Equus caballus LOC100146447, Glyoxylate reductase/hydroxypyruvate reductase [A0A9L0QZM4]

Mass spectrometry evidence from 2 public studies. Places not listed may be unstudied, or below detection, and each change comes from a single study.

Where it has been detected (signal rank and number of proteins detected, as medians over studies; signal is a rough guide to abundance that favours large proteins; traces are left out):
• left ventricle: rank 300 of 2700 (1 study)
• right atrium: rank 450 of 3000 (1 study)
• left atrium: rank 490 of 2800 (2 studies, 450 to 530)